Title: Oryza sativa Os02g0712700 protein (Os02g0712700)

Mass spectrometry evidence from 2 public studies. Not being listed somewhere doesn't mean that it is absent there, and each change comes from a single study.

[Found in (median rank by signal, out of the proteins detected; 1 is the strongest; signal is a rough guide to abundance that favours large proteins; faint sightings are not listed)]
  leaf	rank 3300 of 7800 (1 study)

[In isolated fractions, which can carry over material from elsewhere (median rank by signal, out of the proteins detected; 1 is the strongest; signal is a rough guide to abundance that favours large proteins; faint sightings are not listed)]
  shoot, extracellular vesicles (Oryza sativa with Rhizoctonia solani)	rank 610 of 3300 (1 study)
  shoot, extracellular vesicles	rank 660 of 3900 (1 study)